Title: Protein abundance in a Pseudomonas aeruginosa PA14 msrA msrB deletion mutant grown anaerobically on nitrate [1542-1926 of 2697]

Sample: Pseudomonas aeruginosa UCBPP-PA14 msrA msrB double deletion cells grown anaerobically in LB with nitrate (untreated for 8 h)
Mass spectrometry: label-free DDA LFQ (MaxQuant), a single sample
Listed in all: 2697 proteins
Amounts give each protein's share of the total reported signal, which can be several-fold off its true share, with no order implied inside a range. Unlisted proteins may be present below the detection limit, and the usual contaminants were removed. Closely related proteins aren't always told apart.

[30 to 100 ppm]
Alanine racemase (alr) [A0A0H2ZIG8]
Beta-lactamase expression regulator (ampD) [A0A0H2ZGQ2]
Bis(5'-nucleosyl)-tetraphosphatase, symmetrical (apaH) [Q02TH3]
Alkaline proteinase inhibitor AprI (aprI) [A0A0H2Z8A8]
Transcriptional regulator ArgR (argR) [A0A0H2Z7A8]
Putative alcohol dehydrogenase, iron-containing (attL) [A0A0H2ZHR8]
Multifunctional CCA protein (cca) [Q02TH9]
Cytochrome-c oxidase (ccoN-2) [A0A0H2ZA12]
Putative chemotaxis protein methyltransferase CheR (chpC) [A0A0H2ZLA3]
Type III pantothenate kinase (coaX) [Q02T96]
Cysteine desulfurase (csdA) [A0A0H2ZEV8]
DNA primase (dnaG) [A0A0H2ZLR9]
Cell division protein FtsX (ftsX) [A0A0H2ZKG8]
Malto-oligosyltrehalose trehalohydrolase (glgB) [A0A0H2Z9K7]
Alpha-1,4-glucan:maltose-1-phosphate maltosyltransferase (glgE) [A0A0H2ZAS2]
Glycerol-3-phosphate regulon repressor (glpR) [A0A0H2ZDE0]
High frequency lysogenization protein HflD homolog (hflD) [Q02NB9]
Phosphoribosyl-AMP cyclohydrolase (hisI) [Q02EV1]
33 kDa chaperonin (hslO) [Q02EH1]
3,5-cyclic adenosine monophosphate phosphodiesterase CpdA (icc) [A0A0H2ZI99]
Outer-membrane lipoprotein LolB (lolB) [Q02G06]
Leucine responsive regulatory protein (lrp) [A0A0H2ZJD8]
Putative methionine biosynthesis protein (metW) [A0A0H2ZL16]
RND efflux membrane fusion protein (mexH) [A0A0H2ZGA2]
tRNA-2-methylthio-N(6)-dimethylallyladenosine synthase (miaB) [Q02SE8]
Membrane-bound lytic murein transglycosylase F (mltF) [Q02RN8]
Molybdopterin biosynthesis MoeB protein (moeB) [A0A0H2ZHK9]
Penicillin-binding protein 1B (mrcB) [A0A0H2ZHP9]
Methylthioribulose-1-phosphate dehydratase (mtnB) [Q02KH3]
Quinolinate synthase (nadA) [Q02IG9]
Putative N-acetylglucosamine-6-phosphate deacetylase (nagA) [A0A0H2ZF20]
NAD-capped RNA hydrolase NudC (nudC) [Q02KW6]
Transcription antitermination protein NusB (nusB) [A0A0H2ZFV5]
Putative outer membrane porin (opdQ) [A0A0H2ZD83]
Putative 2-OH-lauroyltransferase (PA14_00120) [A0A0H2ZJS7]
Putative phosphatase (PA14_00770) [A0A0H2ZJY8]
Type VI secretion system contractile sheath small subunit (PA14_01010) [A0A0H2ZK88]
Putative stomatin-like transmembrane protein (PA14_05890) [A0A0H2ZL69]
DUF3530 family protein (PA14_07810) [A0A0H2ZLL6]
Putative binding protein component of ABC transporter (PA14_07850) [A0A0H2ZKY3]
Probable ATP-dependent RNA helicase (PA14_12760) [A0A0H2ZFL6]
Putative ABC-transporter ATP-binding component (PA14_14370) [A0A0H2ZFF4]
DUF2239 family protein (PA14_15710) [A0A0H2ZEU9]
Putative transcriptional regulator, tetR family (PA14_16790) [A0A0H2ZEW6]
Putative acetyltransferase, GNAT family (PA14_19360) [A0A0H2ZD61]
UPF0502 protein PA14_19450 (PA14_19450) [Q02QU2]
Putative sensor histidine kinase/response regulator (PA14_20780) [A0A0H2ZE43]
Putative oxidase (PA14_24940) [A0A0H2ZDA4]
CHAD domain-containing protein (PA14_26940) [A0A0H2ZCL8]
Putative anti-anti-sigma factor (PA14_27950) [A0A0H2ZCN9]
Histidine kinase (PA14_29740) [A0A0H2ZC18]
Thiosulfate sulfurtransferase (PA14_30430) [A0A0H2ZC53]
Uncharacterized protein (PA14_35850) [A0A0H2ZB06]
Putative 3-hydroxyisobutyrate dehydrogenase (PA14_36270) [A0A0H2Z9N2]
Probable glycosyl hydrolase (PA14_36605) [A0A0H2ZLZ9]
Putative two-component response regulator (PA14_41260) [A0A0H2Z8P1]
Putative transcriptional regulator (PA14_41800) [A0A0H2Z9D5]
Putative glutathione S-transferase (PA14_43110) [A0A0H2Z9L7]
Putative aminotransferase (PA14_43130) [A0A0H2Z927]
Probable oxidoreductase (PA14_43190) [A0A0H2Z9I1]
Putative transcriptional regulator, GntR family (PA14_44690) [A0A0H2Z7V8]
YecA family protein (PA14_45840) [A0A0H2Z910]
DUF2025 domain-containing protein (PA14_49850) [A0A0H2Z6W0]
Uncharacterized protein (PA14_51570) [A0A0H2Z7I9]
3-hydroxyisobutyrate dehydrogenase (PA14_54670) [A0A0H2Z6V9]
Putative flavoprotein (PA14_56540) [A0A0H2ZFG1]
GTP cyclohydrolase 1 type 2 homolog (PA14_57740) [A0A0H2ZGQ5]
Histidine kinase (PA14_58320) [A0A0H2ZGM8]
Putative Glycine/D-amino acid oxidases (PA14_60270) [A0A0H2ZH51]
Putative zinc metallopeptidase (PA14_62420) [A0A0H2ZGS5]
Putative transcriptional regulator (PA14_63880) [A0A0H2ZHU9]
Putative isopentenyldiphosphate isomerase (PA14_64010) [A0A0H2ZHV7]
Phytase-like domain-containing protein (PA14_65640) [A0A0H2ZI57]
Putative carboxypeptidase (PA14_68670) [A0A0H2ZIR7]
DUF3142 domain-containing protein (PA14_71830) [A0A0H2ZJE7]
Putative glutamate-1-semialdehyde aminotransferase (PA14_72870) [A0A0H2ZJW3]
Putative cyclopropan-fatty-acyl-phospholipid synthase (PA14_73140) [A0A0H2ZIV3]
4-amino-4-deoxychorismate lyase (pabC) [A0A0H2ZCV9]
Translocator outer membrane protein PopD (popD) [A0A0H2Z982]
Phosphatidylserine decarboxylase proenzyme (psd) [Q02F61]
Phosphoribosylglycinamide formyltransferase (purN) [A0A0H2Z6A5]
NADPH-dependent 7-cyano-7-deazaguanine reductase (queF) [Q02NW3]
Binding protein component of ABC ribose transporter (rbsB) [A0A0H2ZA91]
Ribokinase (rbsK) [A0A0H2ZA34]
RecBCD enzyme subunit RecB (recB) [A0A0H2ZG79]
RecBCD enzyme subunit RecD (recD) [A0A0H2ZF98]
Small ribosomal subunit biogenesis GTPase RsgA (rsgA) [Q02F66]
L-serine dehydratase (sdaA) [A0A0H2ZBL6]
Chromosome partitioning protein (soj) [A0A0H2ZJZ9]
Acyl-CoA thioesterase I (tesA) [A0A0H2ZBJ1]
Homoserine kinase (thrB) [Q02DL4]
Cointegrate resolution protein T (tnpT) [A0A0H2Z9R3]
tRNA/tmRNA (uracil-C(5))-methyltransferase (trmA) [Q02FV3]
Heptosyltransferase II (waaF) [A0A0H2ZHE9]
General secretion pathway protein F (xcpS) [A0A0H2ZDF1]
Putative deoxyribonuclease, TatD family (ycfH) [A0A0H2ZD52]
Protein nucleotidyltransferase YdiU (ydiU) [Q02EZ4]
Putative pirin protein (yhhW) [A0A0H2Z896]
Putative ATP-binding component of ABC transporter (yrbF) [A0A0H2ZCE1]

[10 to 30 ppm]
Leucyl/phenylalanyl-tRNA--protein transferase (aat) [Q02NA9]
DNA binding-protein (algZ) [A0A0H2ZEB1]
N-carbamoyl-beta-alanine amidohydrolase (amaB) [A0A0H2ZKK9]
Anhydro-N-acetylmuramic acid kinase (anmK) [A0A0H2ZM02]
Protein ApaG (apaG) [Q02TH2]
2-dehydropantoate 2-reductase (apbA) [A0A0H2ZFK5]
Adenine phosphoribosyltransferase (apt) [Q02K26]
Shikimate kinase (aroK) [Q02EX8]
Morphogene protein BolA (bolA) [A0A0H2Z769]
Branched-chain amino acid transport protein BraF (braF) [A0A0H2Z7J0]
Cobalamin biosynthetic protein CobN (cobN) [A0A0H2ZD16]
Cytosine deaminase (codA) [A0A0H2ZLC4]
Putative DNA-binding response regulator ColR (colR) [A0A0H2ZGV0]
Magnesium/cobalt transport protein (corA) [A0A0H2ZJA8]
Fatty acyl cis-trans isomerase (cti) [A0A0H2Z9M1]
Putative multicopper oxidase (cumA) [A0A0H2ZF29]
Iron-sulfur cluster assembly protein CyaY (cyaY) [A0A0H2ZJ01]
Cytochrome P450 (cyp23) [A0A0H2ZDS4]
Putative D-alanyl-D-alanine carboxypeptidase (dacB) [A0A0H2ZD24]
Putative deoxycytidine deaminase (dcd2) [A0A0H2ZH41]
Histidine kinase (dctB) [A0A0H2ZJT7]
Putative C4-dicarboxylate transport transcriptional regulatory protein (dctD) [A0A0H2ZJM1]
Thiol:disulfide interchange protein DsbD (dipZ) [A0A0H2ZH20]
Putative DnaJ-like protein DjlA (djlA) [A0A0H2ZKJ9]
DNA polymerase III subunit epsilon (dnaQ) [A0A0H2ZA09]
Putative nitroreductase (drgA) [A0A0H2ZIR2]
Deoxycytidine triphosphate deaminase (dtd) [A0A0H2ZHA8]
Putative drug resistance transporter, EmrB/QacA family (emrA) [A0A0H2ZL03]
D-erythrose 4-phosphate dehydrogenase (epd) [A0A0H2ZL79]
Putative ErfK/YbiS/YcfS/YnhG family protein (erfK) [A0A0H2ZCT9]
Carboxylesterase (estB) [A0A0H2ZFH5]
Protein FdhE homolog (fdhE) [A0A0H2ZHX4]
Flagellar motor switch protein FliG (fliG) [A0A0H2Z7V2]
Phosphocarrier protein HPr (fruB) [A0A0H2ZEJ3]
Phosphofructokinase (fruK) [A0A0H2ZEN6]
Glycine betaine transmethylase (gbt) [A0A0H2ZD55]
Guanine deaminase (gda1) [A0A0H2Z7V3]
Glutamate dehydrogenase (gdhA) [A0A0H2ZHN0]
Glucokinase (glk) [Q02PZ9]
Bifunctional uridylyltransferase/uridylyl-removing enzyme (glnD) [Q02RD0]
Sodium/glutamate symporter (gltS) [A0A0H2ZCB0]
Gluconate dehydrogenase (gnd) [A0A0H2ZB46]
Regulatory gene of gnyRDBHAL cluster, GnyR (gnyR) [A0A0H2Z961]
Hydrogen cyanide synthase HcnC (hcnC) [A0A0H2ZAN8]
Probable thioredoxin (helX) [A0A0H2Z761]
Putative transcriptional regulator, RpiR family (hexR) [A0A0H2ZDJ9]
GTPase HflX (hflX) [A0A0H2ZH96]
Imidazole glycerol phosphate synthase subunit HisH (hisH1) [A0A0H2ZIX2]
DNA polymerase III subunit delta (holB) [A0A0H2ZD49]
Heat shock protein 15 (hslR) [A0A0H2ZJ08]
Urocanate hydratase (hutU) [Q02ER6]
Tryptophan 2,3-dioxygenase (kynA) [Q02N70]
Putative lipoprotein releasing system, permease protein (lolC) [A0A0H2ZCX8]
Lipid-A-disaccharide synthase (lpxB) [Q02RB5]
Uncharacterized protein (mazG) [A0A0H2Z697]
Methionine import ATP-binding protein MetN 2 (metN2) [Q02DK6]
Probable RND efflux transporter (mexI) [A0A0H2ZGB3]
Transcriptional regulator MexT (mexT) [A0A0H2ZBR1]
tRNA 5-methylaminomethyl-2-thiouridine biosynthesis bifunctional protein MnmC (mnmC) [Q02QU5]
Putative molybdenum transport regulator (modR) [A0A0H2ZKC2]
Chemotaxis protein MotB (motB) [A0A0H2ZHA1]
Putative mucoidy inhibitor A (muiA) [A0A0H2Z7S5]
Glutamate racemase (murI) [Q02G12]
Formamidopyrimidine-DNA glycosylase (mutM) [Q02U58]
Respiratory nitrate reductase delta chain (narJ) [A0A0H2ZE92]
Putative nitrate/nitrite response regulator NarL (narL) [A0A0H2ZF59]
Transcriptional regulatory protein NfxB (nfxB) [A0A0H2ZHF9]
Na(+)/H(+) antiporter NhaB (nhaB) [Q02KW3]
K(+)/H(+) antiporter NhaP2 (nhaP2) [Q02EZ6]
Na(+)-translocating NADH-quinone reductase subunit F (nqrF) [Q02PF8]
Endonuclease III (nth) [A0A0H2ZEF6]
Putative NAD dependent epimerase/dehydratase (orfM) [A0A0H2ZC92]
DUF1161 domain-containing protein (PA14_00480) [A0A0H2ZJV9]
Type VI secretion system baseplate subunit TssK (PA14_00940) [A0A0H2ZK83]
2-hydroxychromene-2-carboxylate isomerase (PA14_01440) [A0A0H2ZKC7]
Putative lipoprotein (PA14_01550) [A0A0H2ZK60]
Putative nucleoside 2-deoxyribosyltransferase (PA14_01780) [A0A0H2ZK69]
Uncharacterized protein (PA14_03166) [A0A0H2ZLW4]
Cupin_2 domain-containing protein (PA14_03510) [A0A0H2ZJR8]
Putative sensory box/GGDEF domain protein (PA14_03790) [A0A0H2ZJT9]
Putative penicillin amidase (PA14_03980) [A0A0H2ZKN4]
Glutathione hydrolase proenzyme (PA14_04730) [A0A0H2ZK10]
Ribosomal RNA small subunit methyltransferase E (PA14_05450) [A0A0H2ZKX2]
Nucleotide-diphospho-sugar transferase (PA14_05580) [A0A0H2ZL45]
Putative 1-acyl-sn-glycerol-3-phosphate acyltransferase (PA14_06030) [A0A0H2ZL80]
Putative glutathione S-transferase (PA14_06120) [A0A0H2ZL85]
Putative hydrolase (PA14_06460) [A0A0H2ZLI0]
Putative acyl-CoA dehydrogenase (PA14_06620) [A0A0H2ZKQ6]
Putative dehydrogenase (PA14_06980) [A0A0H2ZKT0]
Putative isomerase (PA14_07250) [A0A0H2ZLP6]
DUF805 domain-containing protein (PA14_07330) [A0A0H2ZLQ2]
GatB/YqeY domain-containing protein (PA14_07550) [A0A0H2ZKW8]
Nitrogen regulation protein B (PA14_07820) [A0A0H2ZLB8]
Putative short chain alcohol dehydrogenase (PA14_08440) [A0A0H2ZLG1]
Putative transcriptional regulator, GntR family (PA14_09760) [A0A0H2ZGC0]
Possible LysR family transcription regulator (PA14_10090) [A0A0H2ZG96]
PBPb domain-containing protein (PA14_11480) [A0A0H2ZFL8]
FecR domain-containing protein (PA14_11650) [A0A0H2ZEM6]
Probable two-component regulator (PA14_11680) [A0A0H2ZFX6]
UPF0250 protein PA14_12110 (PA14_12110) [Q02SG5]
Putative transcriptional regulator (PA14_12140) [A0A0H2ZEK2]
Putative ATP-dependent helicase (PA14_12630) [A0A0H2ZFN8]
Possible nuclease or phosphatase (PA14_12670) [A0A0H2ZFE3]
Probable choline transporter (PA14_12990) [A0A0H2ZFQ2]
Inhibitor of vertebrate lysozyme (PA14_13420) [A0A0H2ZEB9]
Putative D-isomer specific 2-hydroxyacid dehydroge (PA14_13500) [A0A0H2ZFH4]
Putative transcriptional regulator, LysR family (PA14_13510) [A0A0H2ZFG2]
Putative ABC-type proline/glycine betaine transpor (PA14_13580) [A0A0H2ZFH0]
Putative ornithine cyclodeaminase (PA14_14020) [A0A0H2ZFD5]
SnoaL-like domain-containing protein (PA14_14130) [A0A0H2ZFD0]
Uncharacterized protein (PA14_15000) [A0A0H2ZE23]
Putative integrase (PA14_15350) [A0A0H2ZE01]
Putative NUDIX hydrolase (PA14_15860) [A0A0H2ZDV9]
Putative carnitine dehydratase (PA14_16130) [A0A0H2ZEZ5]
DUF2170 family protein (PA14_16140) [A0A0H2ZF40]
PLDc_2 domain-containing protein (PA14_16200) [A0A0H2ZF35]
YaeQ family protein (PA14_16210) [A0A0H2ZES1]
WG repeat-containing protein (PA14_16330) [A0A0H2ZF28]
Multidrug ABC transporter ATPase (PA14_16340) [A0A0H2ZER2]
Pilin assembly protein (PA14_16680) [A0A0H2ZDQ3]
Putative efflux transmembrane protein (PA14_16800) [A0A0H2ZEL2]
Leucyl-tRNA synthetase (PA14_18870) [A0A0H2ZEH7]
Putative dihydrofolate reductase (PA14_19210) [A0A0H2ZEE1]
Putative transcriptional regulator, AraC family (PA14_19800) [A0A0H2ZEF0]
YebG family protein (PA14_19950) [A0A0H2ZE07]
Uncharacterized protein (PA14_20530) [A0A0H2ZE39]
Putative oxidoreductase, short chain dehydrogenase/reductase (PA14_21640) [A0A0H2ZDY1]
Putative acetyltransferase (PA14_21750) [A0A0H2ZCL0]
3-phosphoglycerate kinase (PA14_22480) [A0A0H2ZDN8]
Putative transcriptional regulator (PA14_22860) [A0A0H2ZDF2]
Putative hydrolase (PA14_23240) [A0A0H2ZDD8]
Putative short-chain dehydrogenase (PA14_23950) [A0A0H2ZDF6]
Methyltrans_SAM domain-containing protein (PA14_24675) [A0A0H2ZLJ3]
DUF469 domain-containing protein (PA14_24700) [A0A0H2ZBZ0]
Putative selenocysteine lyase (PA14_25790) [A0A0H2ZCV2]
DUF1285 domain-containing protein (PA14_25830) [A0A0H2ZD47]
Putative transcriptional regulator, AraC family (PA14_26330) [A0A0H2ZD10]
Putative acyl-CoA dehydrogenase (PA14_26700) [A0A0H2ZCY1]
Putative transcriptional regulator (PA14_26760) [A0A0H2ZCW6]
Putative transcriptional regulator, LysR family (PA14_26880) [A0A0H2ZBL0]
Putative membrane protein (PA14_27070) [A0A0H2ZCU9]
Putative zinc carboxypeptidase (PA14_27470) [A0A0H2ZCS1]
Histidine kinase (PA14_27550) [A0A0H2ZCR7]
Uncharacterized protein (PA14_27590) [A0A0H2ZCT3]
Putative two-component response regulator (PA14_27940) [A0A0H2ZCR0]
Putative transcriptional regulator (PA14_28730) [A0A0H2ZB79]
Tellurite resistance protein TerB (PA14_28820) [A0A0H2ZCG3]
3-dmu-9_3-mt domain-containing protein (PA14_28960) [A0A0H2ZC65]
Putative transcriptional regulator (PA14_29300) [A0A0H2ZB30]
Putative serine/threonine dehydratase (PA14_29410) [A0A0H2ZCB3]
Methyltransf_11 domain-containing protein (PA14_29470) [A0A0H2ZCB9]
PepSY domain-containing protein (PA14_29710) [A0A0H2ZC91]
Putative acyltransferase (PA14_30090) [A0A0H2ZC67]
Penicillinase repressor (PA14_31060) [A0A0H2ZC01]
Putative acyl-coenzyme A synthetases/AMP-(Fatty) acid ligases (PA14_31500) [A0A0H2ZBV3]
Putative transcriptional regulator, LysR family (PA14_31560) [A0A0H2ZBW5]
Putative acetyltransferase (PA14_31660) [A0A0H2ZBN2]
Probable cation-transporting P-type ATPase (PA14_33130) [A0A0H2ZBC4]
Putative transcriptional regulator, LysR family (PA14_33440) [A0A0H2ZBG9]
Putative TonB-dependent receptor (PA14_34990) [A0A0H2ZB62]
Three-Cys-motif partner protein TcmP (PA14_35800) [A0A0H2ZAZ5]
Phage Gp37/Gp68 family protein (PA14_35810) [A0A0H2ZAX7]
DUF2934 domain-containing protein (PA14_36620) [A0A0H2ZAT2]
Helix-turn-helix domain-containing protein (PA14_38290) [A0A0H2ZAF8]
Putative sigma-54 dependent transcriptional regulator (PA14_38570) [A0A0H2Z951]
Lipoprotein (PA14_39110) [A0A0H2Z925]
Catalase domain-containing protein (PA14_39460) [A0A0H2ZA25]
Putative amino acid oxidase (PA14_39720) [A0A0H2ZA06]
Putative exported oxidoreductase (PA14_40200) [A0A0H2ZA35]
DUF469 domain-containing protein (PA14_40690) [A0A0H2ZA33]
SnoaL-like domain-containing protein (PA14_41030) [A0A0H2Z8Q2]
Lipoprotein (PA14_41980) [A0A0H2Z9U9]
Putative proteasome-type protease (PA14_42130) [A0A0H2Z9Q7]
GATase domain-containing protein (PA14_42180) [A0A0H2Z9B0]
Flavin_Reduct domain-containing protein (PA14_43240) [A0A0H2Z919]
Putative esterase (PA14_43300) [A0A0H2Z9K4]
DUF4892 domain-containing protein (PA14_43520) [A0A0H2Z9A3]
2-oxo-4-hydroxy-4-carboxy-5-ureidoimidazoline decarboxylase (PA14_44840) [A0A0H2Z7U7]
Putative transcriptional regulator, TetR family (PA14_44980) [A0A0H2Z7T7]
Flg_hook domain-containing protein (PA14_45400) [A0A0H2Z7Q5]
Putative short-chain dehydrogenase (PA14_45430) [A0A0H2Z8H7]
Putative plasmid partitioning protein (PA14_45520) [A0A0H2Z7P8]
PLD phosphodiesterase domain-containing protein (PA14_46540) [A0A0H2Z8A6]
Putative pyridine nucleotide-disulphide oxidoreductase (PA14_46620) [A0A0H2Z7H2]
3-dmu-9_3-mt domain-containing protein (PA14_46720) [A0A0H2Z8L5]
Putative two-component response regulator (PA14_46990) [A0A0H2Z870]
Putative transcriptional regulator, MarR family (PA14_47580) [A0A0H2Z845]
Putative proline racemase (PA14_47840) [A0A0H2Z8L9]
Histidine kinase (PA14_48160) [A0A0H2Z756]
Putative redox protein (PA14_48750) [A0A0H2Z727]
Putative O-methyltransferase (PA14_48780) [A0A0H2Z886]
Probable oxidoreductase (PA14_49690) [A0A0H2Z7P0]
YfiR family protein (PA14_49880) [A0A0H2Z822]
Putative dioxygenase (PA14_51080) [A0A0H2Z7N3]
Probable transcriptional regulator (PA14_51205) [A0A0H2ZM53]
Lipoprotein (PA14_51910) [A0A0H2Z6B4]
Bac_DnaA domain-containing protein (PA14_52010) [A0A0H2Z7F6]
Uncharacterized protein (PA14_52280) [A0A0H2Z7E0]
Lysylphosphatidylglycerol synthase (PA14_52350) [A0A0H2Z7D4]
PlsC domain-containing protein (PA14_53490) [A0A0H2Z760]
Activator of Hsp90 ATPase homologue 1/2-like C-terminal domain-containing protein (PA14_53810) [A0A0H2Z732]
Probable oxidoreductase (PA14_53850) [A0A0H2Z6W7]
Transgly domain-containing protein (PA14_54080) [A0A0H2Z7C3]
Putative lipoate-protein ligase (PA14_55710) [A0A0H2ZGD6]
Probable dehydrogenase (PA14_56720) [A0A0H2ZGJ8]
Intermembrane phospholipid transport system permease protein MlaE (PA14_57870) [A0A0H2ZGJ7]
Single-stranded DNA-binding protein (PA14_59150) [A0A0H2ZH21]
DUF4105 domain-containing protein (PA14_60580) [A0A0H2ZHE0]
Putative outer membrane protein (PA14_60730) [A0A0H2ZHF8]
Uncharacterized protein (PA14_61960) [A0A0H2ZHP0]
Putative metal-binding protein (PA14_62390) [A0A0H2ZI07]
DUF2845 domain-containing protein (PA14_62660) [A0A0H2ZHV9]
Putative glycerolphosphodiesterase (PA14_63330) [A0A0H2ZI53]
Znf/thioredoxin_put domain-containing protein (PA14_64170) [A0A0H2ZH24]
Putative transcriptional regulator (PA14_64500) [A0A0H2ZI28]
ABC_trans_aux domain-containing protein (PA14_65590) [A0A0H2ZI94]
Putative oxidoreductase (PA14_66000) [A0A0H2ZHD2]
Putative toluene tolerance protein (PA14_66090) [A0A0H2ZI91]
Putative glycosyl transferase (PA14_66110) [A0A0H2ZII4]
Putative cell division protein (PA14_66760) [A0A0H2ZIQ4]
DUF4124 domain-containing protein (PA14_67640) [A0A0H2ZIK1]
Putative ABC-type amino acid transport protein, periplasmic component (PA14_67850) [A0A0H2ZHM7]
Putative amino acid ABC transporter, ATP-binding protein (PA14_68060) [A0A0H2ZHN5]
Histidine kinase (PA14_68230) [A0A0H2ZIY4]
UPF0178 protein PA14_69280 (PA14_69280) [Q02EB7]
Putative hydrolase (PA14_69720) [A0A0H2ZJA1]
Putative transcriptional regulator (PA14_69980) [A0A0H2ZI56]
Putative thioesterase (PA14_70350) [A0A0H2ZJD7]
Nuclear transport factor 2 family protein (PA14_71230) [A0A0H2ZJ78]
Putative transcriptional regulator, RpiR family (PA14_71780) [A0A0H2ZJM4]
Putative glutamine synthetase (PA14_72690) [A0A0H2ZJU5]
Putative glutamine synthetase (PA14_72850) [A0A0H2ZJU6]
Tim44 domain-containing protein (PA14_72930) [A0A0H2ZJW8]
Transcriptional regulator PcaR (pcaR) [A0A0H2ZK80]
Phosphorylcholine phosphatase (pchP) [A0A0H2ZJA9]
Putative transcriptional regulator, GntR family (pdhR) [A0A0H2ZHP6]
4-hydroxythreonine-4-phosphate dehydrogenase (pdxA) [A0A0H2ZLL0]
Erythronate-4-phosphate dehydrogenase (pdxB) [Q02JM2]
Cyclohexadienyl dehydratase (pheC) [A0A0H2ZEJ4]
Histidine kinase (phoQ) [A0A0H2Z8C1]
Phosphate-specific transport system accessory protein PhoU (phoU) [A0A0H2ZJ65]
Type 4 fimbrial biogenesis protein PilZ (pilZ) [A0A0H2ZD30]
Two-component response regulator (pmrA) [A0A0H2ZHQ0]
Histidine kinase (pmrB) [A0A0H2ZI39]
Nicotinate phosphoribosyltransferase (pncB1) [A0A0H2ZIG0]
Translocator protein PopB (popB) [A0A0H2Z9N3]
Non-specific serine/threonine protein kinase (ppkA) [A0A0H2ZKT3]
Quinolone signal response protein (pqsE) [A0A0H2Z6F6]
Primosomal protein N (priA) [A0A0H2ZIE1]
Putative glutathione S-transferase (psfA) [A0A0H2ZL17]
RecBCD enzyme subunit RecC (recC) [A0A0H2ZGL4]
DNA helicase (recQ) [A0A0H2ZE69]
Recombination protein RecR (recR) [Q02K17]
ATP-dependent DNA helicase Rep (rep) [A0A0H2ZJC9]
Ribosomal RNA large subunit methyltransferase H (rlmH) [Q02SH1]
Ribosomal RNA large subunit methyltransferase M (rlmM) [Q02K46]
Ribosomal large subunit pseudouridine synthase A (rluA) [A0A0H2ZCJ1]
Pseudouridine synthase (rluD) [A0A0H2ZH46]
Ribonuclease P protein component (rnpA) [Q02DD9]
Ribosomal RNA small subunit methyltransferase C (rsmC) [Q02G49]
Putative exonuclease (sbcC) [A0A0H2ZGE2]
3-oxoadipate CoA-transferase (scoB) [A0A0H2Z946]
Protein translocase subunit SecE (secE) [A0A0H2ZLU7]
Protein-export membrane protein SecG (secG) [A0A0H2ZHW2]
tRNA 2-selenouridine synthase (selU) [Q02KC8]
SpcU (spcU) [A0A0H2Z7J4]
Spermidine/putrescine import ATP-binding protein PotA (spuF) [A0A0H2ZKB1]
Polyamine transport protein PotH (spuG) [A0A0H2ZJU9]
16S rRNA m5C967 methyltransferase (sun) [A0A0H2ZJY3]
Sec-independent protein translocase protein TatC (tatC) [A0A0H2ZIF4]
tRNA sulfurtransferase (thiI) [Q02EP8]
Thymidylate synthase (thyA) [Q02U73]
Urease subunit alpha (ureC) [A0A0H2ZI17]
Lipopolysaccharide core biosynthesis protein WaaG (waaG) [A0A0H2ZIJ8]
Lipopolysaccharide core heptose(I) kinase (waaP) [A0A0H2ZIM2]
Putative lipopolysaccharide core biosynthesis protein (waaX) [A0A0H2ZIA4]
Putative heptose kinase WapQ (wapQ) [A0A0H2ZHE7]
Type II secretion system protein E (xcpR) [A0A0H2ZC25]
RF_PROK_I domain-containing protein (yaeJ) [A0A0H2Z6Z2]
Putative 24K membrane protein (yccA) [A0A0H2ZAV7]
Ribosome association toxin RatA (yfjG) [A0A0H2ZGV1]
Putative exported protein (yhjG) [A0A0H2ZH47]
Putative dehydrogenase (yliI) [A0A0H2Z7W2]
Putative membrane protein (yqjE) [A0A0H2ZD19]
Putative glutathione S-transferase (yqjG) [A0A0H2ZC02]
Intermembrane phospholipid transport system permease protein MlaE (yrbE) [A0A0H2ZDP7]